# Lipids detected in positive ion mode in healthy human left ventricular myocardium

Left ventricular muscle was taken from healthy donor hearts that could not be used for transplantation and was snap-frozen within 40 minutes of aortic cross-clamp. These donors served as age-matched controls in a study of end-stage ischaemic and non-ischaemic heart failure with and without diabetes. Lipids were extracted and measured by reversed-phase liquid chromatography–mass spectrometry in positive ion mode, which favours choline-containing phospholipids, neutral glycerolipids, sphingolipids and acylcarnitines.

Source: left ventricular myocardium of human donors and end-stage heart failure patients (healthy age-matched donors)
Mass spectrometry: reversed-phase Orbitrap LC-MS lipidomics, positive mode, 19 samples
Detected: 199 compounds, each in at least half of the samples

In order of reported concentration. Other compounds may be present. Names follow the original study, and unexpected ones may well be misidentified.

PC 16:0_18:2
PC 16:0_18:1
PC 16:0_20:4
PC 16:0_16:0
PC 18:1_18:2
PC 16:0_16:1
PC 16:0_22:6
PC O-16:1_18:2
PC 18:0_18:1
PC 18:0_20:4
PC O-18:2_20:4
PC 16:0_14:0
LPC 20:4
PC 16:0_20:5
LPC 18:2
PC 17:0_18:2
PC O-16:0_20:4
PC O-16:1_18:1
PC 17:0_18:1
PC O-16:1_22:6
LPC 18:1
PC 15:0_18:1
LPC 16:0
PC O-18:1_20:4
PC 14:0_20:4
PC 19:0_18:2
PC 18:1_20:4
PC 15:0_18:2
PC 18:0_16:0
SM 34:1;O2
PC 18:0_20:3
PC 20:1_18:2
PC 18:1_22:6
PC O-18:1_16:0
PC 16:1_20:4
PC 16:0_22:4
PC 17:0_20:4
SM 20:1;O2/16:0
LPC 22:6
LPC 22:5
PC 15:0_20:4
PC 18:0_22:5
TG 16:0_16:0_18:1
TG 16:0_16:1_18:1
TG 16:0_16:0_16:1
PC 18:1_22:5
PC O-18:1_18:2
TG 16:0_18:1_18:1
TG 15:0_16:1_18:1
TG 16:0_16:0_16:0
PC 19:0_22:6
TG 14:0_16:0_16:1
PC O-18:2_22:5
PC O-18:0_20:4
TG 16:0_16:1_17:0
PC O-16:0_16:0
TG 16:1_14:0_18:1
PC 15:0_16:0
TG 15:0_16:0_16:1
TG 18:1_18:1_18:1
PC 19:0_22:5
PC O-16:1_20:4
TG 16:1_18:1_18:1
DG 16:0_18:0
TG 15:0_16:0_16:0
TG 14:0_15:0_16:0
TG 14:0_16:0_16:0
TG 18:1_18:1_18:2
TG 16:0_17:1_18:1
TG 16:0_18:0_18:1
TG 16:0_16:0_18:0
TG 16:0_16:0_17:0
LPC 20:3
TG 16:0_17:0_18:1
TG 16:1_16:1_18:1
PC 16:0_17:0
DG 18:0_18:0
DG 18:2_18:2
TG 18:0_18:1_18:1
LPC 18:0
SM 36:2;O2
DG 18:0_18:2
SM 42:2;O2
TG 15:0_16:1_16:1
PC 18:0_22:4
TG 14:0_14:0_16:0
HexCer 20:1;O3/20:4
DG 16:0_18:1
LPC 20:5
DG 16:0_16:0
TG 16:1_17:1_18:1
TG 14:0_15:0_16:1
DG 18:1_18:2
TG 17:0_18:1_18:1
TG 16:0_18:0_18:0
TG 17:1_18:1_18:1
TG 14:0_16:1_16:1
SM 34:0;O2
DG 18:1_14:0
TG 18:0_18:0_18:1
TG 16:1_16:1_16:1
HexCer 18:1;O2/22:4
DG 16:1_18:1
TG 16:1_16:1_17:1
LPC 16:1
LPC 22:4
TG 18:0_18:0_18:0
TG 16:0_16:1_24:0
SM 42:3;O2
TG 16:0_18:1_20:4
TG 16:0_18:2_18:2
SM 40:1;O2
SM 38:1;O2
TG 16:1_14:0_14:0
CAR 18:1
TG 18:1_18:1_20:0
SM 40:2;O2
CAR 16:0
SM 38:2;O2
TG 18:1_18:2_18:2
SM 32:4;O2
SM 34:2;O2
SM 35:1;O2
LPC O-16:1
LPC 14:0
LPC 19:0
HexCer 18:1;O2/20:4
SM 32:1;O2
HexCer 20:0;O3/20:4
HexCer 18:0;O2/20:4
DG 18:0_18:1
DG 18:1_20:4
CAR 16:1
CAR 18:0
LPC 15:0
SM 42:1;O2
CAR 14:0
HexCer 19:0;O2/20:4
SM 41:2;O2
DG 16:0_20:4
LPC 20:2
SM 42:4;O2
CAR 18:2
LPC O-16:2
LPC O-18:3
SM 41:1;O2
LPC O-18:2
CAR 20:1
LPC O-16:0
DG 18:0_20:3
LPC 20:1
HexCer 20:0;O2/22:6
SM 37:2;O2
CAR 6:0
LPC 17:1
SM 37:1;O2
SM 39:1;O2
LPC O-18:1
Cer 18:1;O2/16:0
Cer 18:1;O2/24:1
SM 44:4;O2
Cer 18:1;O2/18:0
Cer 18:2;O2/18:0
CAR 8:0
CAR 20:2
Cer 18:2;O2/24:1
DG 18:0_22:5
CAR 19:1
CAR 12:0
SM 43:2;O2
SM 43:4;O2
SM 42:1;O3
CAR 17:0
CAR 19:0
Cer 18:1;O2/24:0
Cer 18:1;O2/12:0
Cer 18:2;O2/22:0
Cer 18:1;O2/22:0
CAR 21:1
HexCer 18:0;O3/22:0
CAR 18:3
HexCer 18:1;O2/24:0
Cer 18:1;O2/23:0
CAR 12:1
CAR 13:0
CAR 20:4
HexCer 18:1;O2/24:1
CAR 20:0
CAR 14:2
HexCer 18:0;O3/23:0
CAR 22:1
CAR 22:2
CAR 10:1
CAR 9:0
Cer 18:2;O2/23:0
CAR 22:4
HexCer 42:1;O2
CAR 21:0
HexCer 41:1;O2

Phosphatidylcholines with palmitate paired to linoleate, oleate or arachidonate lead the list, followed by ether-linked PCs, lysophosphatidylcholines, sphingomyelin and many triacylglycerols. Acylcarnitines, the fatty acid carriers used for mitochondrial oxidation, appear well down the ranking. Response in the mass spectrometer differs between lipid classes, so the order is most reliable when comparing species within the same class.